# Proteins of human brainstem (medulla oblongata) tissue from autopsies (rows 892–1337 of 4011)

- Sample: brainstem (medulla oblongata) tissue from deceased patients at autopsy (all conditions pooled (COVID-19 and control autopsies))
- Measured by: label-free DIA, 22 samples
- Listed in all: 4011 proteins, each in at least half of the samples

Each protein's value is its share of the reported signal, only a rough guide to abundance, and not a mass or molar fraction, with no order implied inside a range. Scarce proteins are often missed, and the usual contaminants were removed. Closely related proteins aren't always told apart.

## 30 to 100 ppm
Gene,Accession,Description
ABCE1,P61221,ATP-binding cassette sub-family E member 1
ABHD10,Q9NUJ1,"Palmitoyl-protein thioesterase ABHD10, mitochondrial"
ABLIM1,O14639,Actin-binding LIM protein 1
ACADSB,P45954,"Short/branched chain specific acyl-CoA dehydrogenase, mitochondrial"
ACAN,P16112,Aggrecan core protein
ACOT1,Q86TX2,Acyl-coenzyme A thioesterase 1
ACP1,P24666,Low molecular weight phosphotyrosine protein phosphatase
ACSL6,Q9UKU0,Long-chain-fatty-acid--CoA ligase 6
ACTN1,P12814,Alpha-actinin-1
ADAM22,Q9P0K1,Disintegrin and metalloproteinase domain-containing protein 22
ADK,P55263,Adenosine kinase
ADSS2,P30520,Adenylosuccinate synthetase isozyme 2
AGAP3,Q96P47,"Arf-GAP with GTPase, ANK repeat and PH domain-containing protein 3"
AGL,P35573,Glycogen debranching enzyme
AGRN,O00468,Agrin
AGT,P01019,Angiotensinogen
AHNAK,Q09666,Neuroblast differentiation-associated protein AHNAK
AK4,P27144,"Adenylate kinase 4, mitochondrial"
AKAP12,Q02952,A-kinase anchor protein 12
AKR1C2/AKR1C1,P52895,Aldo-keto reductase family 1 member C2
AMPH,P49418,Amphiphysin
ANKFY1,Q9P2R3,Rabankyrin-5
ANP32A,P39687,Acidic leucine-rich nuclear phosphoprotein 32 family member A
ANXA4,P09525,Annexin A4
AP1B1,Q10567,AP-1 complex subunit beta-1
AP1G1,O43747,AP-1 complex subunit gamma-1
AP2S1,P53680,AP-2 complex subunit sigma
APEX1,P27695,DNA repair nuclease/redox regulator APEX1
APPL1,Q9UKG1,DCC-interacting protein 13-alpha
APRT,P07741,Adenine phosphoribosyltransferase
ARF6,P62330,ADP-ribosylation factor 6
ARHGDIB,P52566,Rho GDP-dissociation inhibitor 2
ARL6IP1,Q15041,ADP-ribosylation factor-like protein 6-interacting protein 1
ASS1,P00966,Argininosuccinate synthase
ATAD1,Q8NBU5,Outer mitochondrial transmembrane helix translocase
ATP2B1,P20020,Plasma membrane calcium-transporting ATPase 1
ATP6AP1,Q15904,V-type proton ATPase subunit S1
ATP6V1G2,O95670,V-type proton ATPase subunit G 2
ATXN10,Q9UBB4,Ataxin-10
BDH1,Q02338,"D-beta-hydroxybutyrate dehydrogenase, mitochondrial"
BGN,P21810,Biglycan
BIN1,O00499,Myc box-dependent-interacting protein 1
BPGM,P07738,Bisphosphoglycerate mutase
BPNT1,O95861,"3'(2'),5'-bisphosphate nucleotidase 1"
BZW1,Q7L1Q6,eIF5-mimic protein 2
C1QC,P02747,Complement C1q subcomponent subunit C
CAB39,Q9Y376,Calcium-binding protein 39
CACNA2D1,P54289,Voltage-dependent calcium channel subunit alpha-2/delta-1
CADPS,Q9ULU8,Calcium-dependent secretion activator 1
CALB1,P05937,Calbindin
CAP2,P40123,Adenylyl cyclase-associated protein 2
CAPG,P40121,Macrophage-capping protein
CARNS1,A5YM72,Carnosine synthase 1
CASK,O14936,Peripheral plasma membrane protein CASK
CAT,P04040,Catalase
CCDC6,Q16204,Coiled-coil domain-containing protein 6
CD38,P28907,ADP-ribosyl cyclase/cyclic ADP-ribose hydrolase 1
CD99,P14209,CD99 antigen
CDH2,P19022,Cadherin-2
CDK5,Q00535,Cyclin-dependent kinase 5
CDS2,O95674,Phosphatidate cytidylyltransferase 2
CERS1,P27544,Ceramide synthase 1
CHMP3,Q9Y3E7,Charged multivesicular body protein 3
CHMP4B,Q9H444,Charged multivesicular body protein 4b
CHMP6,Q96FZ7,Charged multivesicular body protein 6
CHORDC1,Q9UHD1,Cysteine and histidine-rich domain-containing protein 1
CLDND1,Q9NY35,Claudin domain-containing protein 1
CLTA,P09496,Clathrin light chain A
CMTM5,Q96DZ9,CKLF-like MARVEL transmembrane domain-containing protein 5
CNRIP1,Q96F85,CB1 cannabinoid receptor-interacting protein 1
CNTNAP2,Q9UHC6,Contactin-associated protein-like 2
COASY,Q13057,Bifunctional coenzyme A synthase
COPB1,P53618,Coatomer subunit beta
COPS2,P61201,COP9 signalosome complex subunit 2
COPS3,Q9UNS2,COP9 signalosome complex subunit 3
COPS4,Q9BT78,COP9 signalosome complex subunit 4
COPS6,Q7L5N1,COP9 signalosome complex subunit 6
CORO1B,Q9BR76,Coronin-1B
CORO1C,Q9ULV4,Coronin-1C
CORO2B,Q9UQ03,Coronin-2B
COX6B1,P14854,Cytochrome c oxidase subunit 6B1
CP,P00450,Ceruloplasmin
CPLX1,O14810,Complexin-1
CPNE6,O95741,Copine-6
CPPED1,Q9BRF8,Serine/threonine-protein phosphatase CPPED1
CPT1A,P50416,"Carnitine O-palmitoyltransferase 1, liver isoform"
CRAT,P43155,Carnitine O-acetyltransferase
CRK,P46108,Adapter molecule crk
CST3,P01034,Cystatin-C
CTNNA2,P26232,Catenin alpha-2
CTNNA3,Q9UI47,Catenin alpha-3
CTNND2,Q9UQB3,Catenin delta-2
CTSZ,Q9UBR2,Cathepsin Z
CUL3,Q13618,Cullin-3
CUL5,Q93034,Cullin-5
CYB5B,O43169,Cytochrome b5 type B
CYBRD1,Q53TN4,Plasma membrane ascorbate-dependent reductase CYBRD1
CYFIP1,Q7L576,Cytoplasmic FMR1-interacting protein 1
DBT,P11182,"Lipoamide acyltransferase component of branched-chain alpha-keto acid dehydrogenase complex, mitochondrial"
DCLK2,Q8N568,Serine/threonine-protein kinase DCLK2
DCTN1,Q14203,Dynactin subunit 1
DCTN3,O75935,Dynactin subunit 3
DCTN4,Q9UJW0,Dynactin subunit 4
DDB1,Q16531,DNA damage-binding protein 1
DDX1,Q92499,ATP-dependent RNA helicase DDX1
DDX19A,Q9NUU7,ATP-dependent RNA helicase DDX19A
DEFA1/DEFA3,P59665,Neutrophil defensin 1
DHX9,Q08211,ATP-dependent RNA helicase A
DIP2B,Q9P265,Disco-interacting protein 2 homolog B
DIRAS1,O95057,GTP-binding protein Di-Ras1
DNAJA3,Q96EY1,"DnaJ homolog subfamily A member 3, mitochondrial"
DNAJB6,O75190,DnaJ homolog subfamily B member 6
DNAJC5,Q9H3Z4,DnaJ homolog subfamily C member 5
DNAJC6,O75061,Auxilin
DNM2,P50570,Dynamin-2
DNPH1,O43598,5-hydroxymethyl-dUMP N-hydrolase
DPP7,Q9UHL4,Dipeptidyl peptidase 2
DUSP3,P51452,Dual specificity protein phosphatase 3
DYNC1I1,O14576,Cytoplasmic dynein 1 intermediate chain 1
DYNC1I2,Q13409,Cytoplasmic dynein 1 intermediate chain 2
DYNC1LI1,Q9Y6G9,Cytoplasmic dynein 1 light intermediate chain 1
DYNLL2,Q96FJ2,"Dynein light chain 2, cytoplasmic"
ECHDC1,Q9NTX5,Ethylmalonyl-CoA decarboxylase
EHD1,Q9H4M9,EH domain-containing protein 1
EHD3,Q9NZN3,EH domain-containing protein 3
EIF2S1,P05198,Eukaryotic translation initiation factor 2 subunit 1
EIF2S3,P41091,Eukaryotic translation initiation factor 2 subunit 3
EIF4B,P23588,Eukaryotic translation initiation factor 4B
EIF5,P55010,Eukaryotic translation initiation factor 5
EIF6,P56537,Eukaryotic translation initiation factor 6
ELOB,Q15370,Elongin-B
EML2,O95834,Echinoderm microtubule-associated protein-like 2
ENAH,Q8N8S7,Protein enabled homolog
ENTPD2,Q9Y5L3,Ectonucleoside triphosphate diphosphohydrolase 2
EPHB2,P29323,Ephrin type-B receptor 2
ERLIN1/ERLIN2,O75477,Erlin-1
ETF1,P62495,Eukaryotic peptide chain release factor subunit 1
FAM162A,Q96A26,Protein FAM162A
FIS1,Q9Y3D6,Mitochondrial fission 1 protein
FKBP1A,P62942,Peptidyl-prolyl cis-trans isomerase FKBP1A
FLOT1,O75955,Flotillin-1
FN3K,Q9H479,Fructosamine-3-kinase
FUNDC2,Q9BWH2,FUN14 domain-containing protein 2
GAA,P10253,Lysosomal alpha-glucosidase
GABARAPL2,P60520,Gamma-aminobutyric acid receptor-associated protein-like 2
GALK1,P51570,Galactokinase
GART,P22102,Trifunctional purine biosynthetic protein adenosine-3
GATM,P50440,"Glycine amidinotransferase, mitochondrial"
GBE1,Q04446,"1,4-alpha-glucan-branching enzyme"
GCDH,Q92947,"Glutaryl-CoA dehydrogenase, mitochondrial"
GCLC,P48506,Glutamate--cysteine ligase catalytic subunit
GDA,Q9Y2T3,Guanine deaminase
GET3,O43681,ATPase GET3
GGCT,O75223,Gamma-glutamylcyclotransferase
GHITM,Q9H3K2,Growth hormone-inducible transmembrane protein
GJB1,P08034,Gap junction beta-1 protein
GMPPB,Q9Y5P6,Mannose-1-phosphate guanylyltransferase catalytic subunit beta
GNAL/GNAS,P38405,Guanine nucleotide-binding protein G(olf) subunit alpha
GNB4,Q9HAV0,Guanine nucleotide-binding protein subunit beta-4
GNG2,P59768,Guanine nucleotide-binding protein G(I)/G(S)/G(O) subunit gamma-2
GPNMB,Q14956,Transmembrane glycoprotein NMB
GPR37L1,O60883,G-protein coupled receptor 37-like 1
GPS1,Q13098,COP9 signalosome complex subunit 1
GPX1,P07203,Glutathione peroxidase 1
GRB2,P62993,Growth factor receptor-bound protein 2
GSS,P48637,Glutathione synthetase
GSTT1,P30711,Glutathione S-transferase theta-1
GSTT2/GSTT2B,P0CG29,Glutathione S-transferase theta-2
H1-5,P16401,Histone H1.5
H2AZ1/H2AZ2,P0C0S5,Histone H2A.Z
HDAC11,Q96DB2,Histone deacetylase 11
HDHD2,Q9H0R4,Haloacid dehalogenase-like hydrolase domain-containing protein 2
HIBADH,P31937,"3-hydroxyisobutyrate dehydrogenase, mitochondrial"
HINT1,P49773,Adenosine 5'-monophosphoramidase HINT1
HLA-A,P04439,"HLA class I histocompatibility antigen, A alpha chain"
HNMT,P50135,Histamine N-methyltransferase
HNRNPA3,P51991,Heterogeneous nuclear ribonucleoprotein A3
HNRNPD,Q14103,Heterogeneous nuclear ribonucleoprotein D0
HNRNPH1/HNRNPH2,P31943,Heterogeneous nuclear ribonucleoprotein H
HNRNPM,P52272,Heterogeneous nuclear ribonucleoprotein M
HNRNPR,O43390,Heterogeneous nuclear ribonucleoprotein R
HPCAL1,P37235,Hippocalcin-like protein 1
HPX,P02790,Hemopexin
HSD17B8,Q92506,(3R)-3-hydroxyacyl-CoA dehydrogenase
HSDL1,Q3SXM5,Inactive hydroxysteroid dehydrogenase-like protein 1
HSDL2,Q6YN16,Hydroxysteroid dehydrogenase-like protein 2
HYOU1,Q9Y4L1,Hypoxia up-regulated protein 1
IDH3G,P51553,"Isocitrate dehydrogenase [NAD] subunit gamma, mitochondrial"
IGHG4,P01861,Immunoglobulin heavy constant gamma 4
IGHM,P01871,Immunoglobulin heavy constant mu
IGLL5,B9A064,Immunoglobulin lambda-like polypeptide 5
ILF2,Q12905,Interleukin enhancer-binding factor 2
ILF3,Q12906,Interleukin enhancer-binding factor 3
INF2,Q27J81,Inverted formin-2
IPO7,O95373,Importin-7
IQSEC1,Q6DN90,IQ motif and SEC7 domain-containing protein 1
ITGB1,P05556,Integrin beta-1
JAM2,P57087,Junctional adhesion molecule B
JUP/CTNNB1,P14923,Junction plakoglobin
KARS1,Q15046,Lysine--tRNA ligase
KCNA2/KCNA1,P16389,Potassium voltage-gated channel subfamily A member 2
KDSR,Q06136,3-ketodihydrosphingosine reductase
KIF21A,Q7Z4S6,Kinesin-like protein KIF21A
KIF2A,O00139,Kinesin-like protein KIF2A
KRAS,P01116,GTPase KRas
KYAT1,Q16773,Kynurenine--oxoglutarate transaminase 1
KYAT3,Q6YP21,Kynurenine--oxoglutarate transaminase 3
L1CAM,P32004,Neural cell adhesion molecule L1
LAMB2,P55268,Laminin subunit beta-2
LANCL2,Q9NS86,LanC-like protein 2
LCP1,P13796,Plastin-2
LETM1,O95202,Mitochondrial proton/calcium exchanger protein
LGI3,Q8N145,Leucine-rich repeat LGI family member 3
LIPE,Q05469,Hormone-sensitive lipase
LMNB2,Q03252,Lamin-B2
LONP1,P36776,"Lon protease homolog, mitochondrial"
LRPPRC,P42704,"Leucine-rich PPR motif-containing protein, mitochondrial"
LY6H,O94772,Lymphocyte antigen 6H
LYPLAL1,Q5VWZ2,Lysophospholipase-like protein 1
MAP2,P11137,Microtubule-associated protein 2
MAP2K1,Q02750,Dual specificity mitogen-activated protein kinase kinase 1
MAP4,P27816,Microtubule-associated protein 4
MAP6,Q96JE9,Microtubule-associated protein 6
MCAM,P43121,Cell surface glycoprotein MUC18
MCCC2,Q9HCC0,"Methylcrotonoyl-CoA carboxylase beta chain, mitochondrial"
MCTS1,Q9ULC4,Malignant T-cell-amplified sequence 1
ME2,P23368,"NAD-dependent malic enzyme, mitochondrial"
ME3,Q16798,"NADP-dependent malic enzyme, mitochondrial"
MGST1,P10620,Microsomal glutathione S-transferase 1
MPST,P25325,3-mercaptopyruvate sulfurtransferase
MT2A/MT1E/MT1G/…,P02795,Metallothionein-2
MTAP,Q13126,S-methyl-5'-thioadenosine phosphorylase
MTHFD1,P11586,"C-1-tetrahydrofolate synthase, cytoplasmic"
MTPN,P58546,Myotrophin
MVD,P53602,Diphosphomevalonate decarboxylase
MVP,Q14764,Major vault protein
MX1,P20591,Interferon-induced GTP-binding protein Mx1
MYADM,Q96S97,Myeloid-associated differentiation marker
MYH10,P35580,Myosin-10
MYL6,P60660,Myosin light polypeptide 6
MYL9,P24844,Myosin regulatory light polypeptide 9
MYLK,Q15746,"Myosin light chain kinase, smooth muscle"
MYO5A,Q9Y4I1,Unconventional myosin-Va
NACA,E9PAV3,"Nascent polypeptide-associated complex subunit alpha, muscle-specific form"
NADK2,Q4G0N4,"NAD kinase 2, mitochondrial"
NAGK,Q9UJ70,N-acetyl-D-glucosamine kinase
NAP1L1,P55209,Nucleosome assembly protein 1-like 1
NAP1L4,Q99733,Nucleosome assembly protein 1-like 4
NAXD,Q8IW45,ATP-dependent (S)-NAD(P)H-hydrate dehydratase
NCEH1,Q6PIU2,Neutral cholesterol ester hydrolase 1
NCSTN,Q92542,Nicastrin
NDRG3,Q9UGV2,Protein NDRG3
NDUFA2,O43678,NADH dehydrogenase [ubiquinone] 1 alpha subcomplex subunit 2
NDUFB8,O95169,"NADH dehydrogenase [ubiquinone] 1 beta subcomplex subunit 8, mitochondrial"
NDUFB9,Q9Y6M9,NADH dehydrogenase [ubiquinone] 1 beta subcomplex subunit 9
NDUFC2,O95298,NADH dehydrogenase [ubiquinone] 1 subunit C2
NECAP1,Q8NC96,Adaptin ear-binding coat-associated protein 1
NHERF1,O14745,Na(+)/H(+) exchange regulatory cofactor NHE-RF1
NIF3L1,Q9GZT8,NIF3-like protein 1
NONO,Q15233,Non-POU domain-containing octamer-binding protein
NPC2,P61916,NPC intracellular cholesterol transporter 2
NPM1,P06748,Nucleophosmin
NQO1,P15559,NAD(P)H dehydrogenase [quinone] 1
NQO2,P16083,Ribosyldihydronicotinamide dehydrogenase [quinone]
NT5DC1,Q5TFE4,5'-nucleotidase domain-containing protein 1
NTRK2,Q16620,BDNF/NT-3 growth factors receptor
NUTF2,P61970,Nuclear transport factor 2
OSBPL1A,Q9BXW6,Oxysterol-binding protein-related protein 1
P2RX7,Q99572,P2X purinoceptor 7
PA2G4,Q9UQ80,Proliferation-associated protein 2G4
PAFAH1B2,P68402,Platelet-activating factor acetylhydrolase IB subunit alpha2
PALS2,Q9NZW5,Protein PALS2
PARP1,P09874,Poly [ADP-ribose] polymerase 1
PBXIP1,Q96AQ6,Pre-B-cell leukemia transcription factor-interacting protein 1
PCBD1,P61457,Pterin-4-alpha-carbinolamine dehydratase
PCCA,P05165,"Propionyl-CoA carboxylase alpha chain, mitochondrial"
PCCB,P05166,"Propionyl-CoA carboxylase beta chain, mitochondrial"
PDCD6IP,Q8WUM4,Programmed cell death 6-interacting protein
PDHX,O00330,"Pyruvate dehydrogenase protein X component, mitochondrial"
PDXP,Q96GD0,Chronophin
PEPD,P12955,Xaa-Pro dipeptidase
PFKFB2,O60825,"6-phosphofructo-2-kinase/fructose-2,6-bisphosphatase 2"
PGM2,Q96G03,Phosphopentomutase
PGM3,O95394,Phosphoacetylglucosamine mutase
PGP,A6NDG6,Glycerol-3-phosphate phosphatase
PIN1,Q13526,Peptidyl-prolyl cis-trans isomerase NIMA-interacting 1
PLCD3,Q8N3E9,"1-phosphatidylinositol 4,5-bisphosphate phosphodiesterase delta-3"
PLCL1,Q15111,Inactive phospholipase C-like protein 1
PLSCR3,Q9NRY6,Phospholipid scramblase 3
PLSCR4,Q9NRQ2,Phospholipid scramblase 4
PPM1A,P35813,Protein phosphatase 1A
PPP1R7,Q15435,Protein phosphatase 1 regulatory subunit 7
PRCP,P42785,Lysosomal Pro-X carboxypeptidase
PREP,P48147,Prolyl endopeptidase
PRKAA1,Q13131,5'-AMP-activated protein kinase catalytic subunit alpha-1
PRKAR2A,P13861,cAMP-dependent protein kinase type II-alpha regulatory subunit
PRKAR2B,P31323,cAMP-dependent protein kinase type II-beta regulatory subunit
PRKCB,P05771,Protein kinase C beta type
PRKCSH,P14314,Glucosidase 2 subunit beta
PRMT1,Q99873,Protein arginine N-methyltransferase 1
PRMT5,O14744,Protein arginine N-methyltransferase 5
PRPF19,Q9UMS4,Pre-mRNA-processing factor 19
PRRT2,Q7Z6L0,Proline-rich transmembrane protein 2
PSD3,Q9NYI0,PH and SEC7 domain-containing protein 3
PSMA2,P25787,Proteasome subunit alpha type-2
PSMB2,P49721,Proteasome subunit beta type-2
PSMB3,P49720,Proteasome subunit beta type-3
PSMB5,P28074,Proteasome subunit beta type-5
PSMC1,P62191,26S proteasome regulatory subunit 4
PSMC2,P35998,26S proteasome regulatory subunit 7
PSMC4,P43686,26S proteasome regulatory subunit 6B
PSMC5,P62195,26S proteasome regulatory subunit 8
PVALB,P20472,Parvalbumin alpha
RAB23,Q9ULC3,Ras-related protein Rab-23
RAB35,Q15286,Ras-related protein Rab-35
RAB3C,Q96E17,Ras-related protein Rab-3C
RAB4A,P20338,Ras-related protein Rab-4A
RAB4B,P61018,Ras-related protein Rab-4B
RAB8A,P61006,Ras-related protein Rab-8A
RAB8B,Q92930,Ras-related protein Rab-8B
RABGGTA,Q92696,Geranylgeranyl transferase type-2 subunit alpha
RANGAP1,P46060,Ran GTPase-activating protein 1
RDH11,Q8TC12,Retinol dehydrogenase 11
RHEB,Q15382,GTP-binding protein Rheb
RMDN3,Q96TC7,Regulator of microtubule dynamics protein 3
RPL17,P18621,Large ribosomal subunit protein uL22
RPL18A,Q02543,Large ribosomal subunit protein eL20
RPL19,P84098,Large ribosomal subunit protein eL19
RPL23,P62829,Large ribosomal subunit protein uL14
RPL24,P83731,Large ribosomal subunit protein eL24
RPL28,P46779,Large ribosomal subunit protein eL28
RPL29,P47914,Large ribosomal subunit protein eL29
RPL3,P39023,Large ribosomal subunit protein uL3
RPL30,P62888,Large ribosomal subunit protein eL30
RPL32,P62910,Large ribosomal subunit protein eL32
RPL5,P46777,Large ribosomal subunit protein uL18
RPL9,P32969,Large ribosomal subunit protein uL6
RPLP0,P05388,Large ribosomal subunit protein uL10
RPN2,P04844,Dolichyl-diphosphooligosaccharide--protein glycosyltransferase subunit 2
RPS13,P62277,Small ribosomal subunit protein uS15
RPS17,P08708,Small ribosomal subunit protein eS17
RPS2,P15880,Small ribosomal subunit protein uS5
RPS23,P62266,Small ribosomal subunit protein uS12
RPS27/RPS27L,P42677,Small ribosomal subunit protein eS27
RPS5,P46782,Small ribosomal subunit protein uS7
RPSA,P08865,Small ribosomal subunit protein uS2
RRM2B,Q7LG56,Ribonucleoside-diphosphate reductase subunit M2 B
RTCB,Q9Y3I0,RNA-splicing ligase RtcB homolog
RUVBL1,Q9Y265,RuvB-like 1
RUVBL2,Q9Y230,RuvB-like 2
S100A10,P60903,Protein S100-A10
S100A11,P31949,Protein S100-A11
S100A13,Q99584,Protein S100-A13
SDHB,P21912,"Succinate dehydrogenase [ubiquinone] iron-sulfur subunit, mitochondrial"
SDSL,Q96GA7,Serine dehydratase-like
SEPTIN5,Q99719,Septin-5
SET,Q01105,Protein SET
SFPQ,P23246,"Splicing factor, proline- and glutamine-rich"
SFXN3,Q9BWM7,Sideroflexin-3
SH3BGRL,O75368,Adapter SH3BGRL
SH3BGRL2,Q9UJC5,SH3 domain-binding glutamic acid-rich-like protein 2
SHMT2,P34897,"Serine hydroxymethyltransferase, mitochondrial"
SHTN1,A0MZ66,Shootin-1
SIAE,Q9HAT2,Sialate O-acetylesterase
SIRT5,Q9NXA8,"NAD-dependent protein deacylase sirtuin-5, mitochondrial"
SLC12A5,Q9H2X9,Solute carrier family 12 member 5
SLC25A1,P53007,"Tricarboxylate transport protein, mitochondrial"
SLC25A13,Q9UJS0,"Electrogenic aspartate/glutamate antiporter SLC25A13, mitochondrial"
SLC25A20,O43772,Mitochondrial carnitine/acylcarnitine carrier protein
SLC25A25,Q6KCM7,Mitochondrial adenyl nucleotide antiporter SLC25A25
SLC2A1,P11166,"Solute carrier family 2, facilitated glucose transporter member 1"
SLC4A1,P02730,Band 3 anion transport protein
SLC6A9,P48067,Sodium- and chloride-dependent glycine transporter 1
SLC7A5,Q01650,Large neutral amino acids transporter small subunit 1
SMAP1,Q8IYB5,Stromal membrane-associated protein 1
SNCA,P37840,Alpha-synuclein
SNRPD3,P62318,Small nuclear ribonucleoprotein Sm D3
SNX1,Q13596,Sorting nexin-1
SNX2,O60749,Sorting nexin-2
SNX27,Q96L92,Sorting nexin-27
SORT1,Q99523,Sortilin
SRCIN1,Q9C0H9,SRC kinase signaling inhibitor 1
SRSF1,Q07955,Serine/arginine-rich splicing factor 1
SRSF3,P84103,Serine/arginine-rich splicing factor 3
SSB,P05455,Lupus La protein
STAT1,P42224,Signal transducer and activator of transcription 1-alpha/beta
STAT3,P40763,Signal transducer and activator of transcription 3
STK39,Q9UEW8,STE20/SPS1-related proline-alanine-rich protein kinase
STRAP,Q9Y3F4,Serine-threonine kinase receptor-associated protein
STX12,Q86Y82,Syntaxin-12
STX4,Q12846,Syntaxin-4
STX7,O15400,Syntaxin-7
STXBP3,O00186,Syntaxin-binding protein 3
SUB1,P53999,Activated RNA polymerase II transcriptional coactivator p15
SUGT1,Q9Y2Z0,Protein SGT1 homolog
SUOX,P51687,"Sulfite oxidase, mitochondrial"
SURF4,O15260,Surfeit locus protein 4
SYN2,Q92777,Synapsin-2
SYNGR2,O43760,Synaptogyrin-2
SYNM,O15061,Synemin
SYT5/SYT1/SYT2,O00445,Synaptotagmin-5
TAGLN,Q01995,Transgelin
TAGLN2,P37802,Transgelin-2
TARS1,P26639,"Threonine--tRNA ligase 1, cytoplasmic"
TBCA,O75347,Tubulin-specific chaperone A
TECR,Q9NZ01,Very-long-chain enoyl-CoA reductase
TGM2,P21980,Protein-glutamine gamma-glutamyltransferase 2
TINAGL1,Q9GZM7,Tubulointerstitial nephritis antigen-like
TIPRL,O75663,TIP41-like protein
TJP1,Q07157,Tight junction protein 1
TJP2,Q9UDY2,Tight junction protein 2
TLN1,Q9Y490,Talin-1
TLN2,Q9Y4G6,Talin-2
TMA7,Q9Y2S6,Translation machinery-associated protein 7
TMED10,P49755,Transmembrane emp24 domain-containing protein 10
TMEM205,Q6UW68,Transmembrane protein 205
TMEM33,P57088,Transmembrane protein 33
TMOD2,Q9NZR1,Tropomodulin-2
TMX4,Q9H1E5,Thioredoxin-related transmembrane protein 4
TOMM70,O94826,Mitochondrial import receptor subunit TOM70
TPPP3,Q9BW30,Tubulin polymerization-promoting protein family member 3
TPT1,P13693,Translationally-controlled tumor protein
TRAPPC3,O43617,Trafficking protein particle complex subunit 3
TSPO,P30536,Translocator protein
TTYH1,Q9H313,Protein tweety homolog 1
TUBA8,Q9NY65,Tubulin alpha-8 chain
TUBB6,Q9BUF5,Tubulin beta-6 chain
TXNDC17,Q9BRA2,Thioredoxin domain-containing protein 17
TXNRD1,Q16881,"Thioredoxin reductase 1, cytoplasmic"
UBE2D2,P62837,Ubiquitin-conjugating enzyme E2 D2
UBE2L3,P68036,Ubiquitin-conjugating enzyme E2 L3
UBE2M,P61081,NEDD8-conjugating enzyme Ubc12
UBE2V1,Q13404,Ubiquitin-conjugating enzyme E2 variant 1
UBE2V2,Q15819,Ubiquitin-conjugating enzyme E2 variant 2
UFD1,Q92890,Ubiquitin recognition factor in ER-associated degradation protein 1
UFL1,O94874,E3 UFM1-protein ligase 1
USO1,O60763,General vesicular transport factor p115
VAMP1,P23763,Vesicle-associated membrane protein 1
VAPB,O95292,Vesicle-associated membrane protein-associated protein B/C
WARS1,P23381,"Tryptophan--tRNA ligase, cytoplasmic"
WDR17,Q8IZU2,WD repeat-containing protein 17
WDR77,Q9BQA1,Methylosome protein WDR77
XRCC5,P13010,X-ray repair cross-complementing protein 5
XRCC6,P12956,X-ray repair cross-complementing protein 6
YARS1,P54577,"Tyrosine--tRNA ligase, cytoplasmic"
YES1,P07947,Tyrosine-protein kinase Yes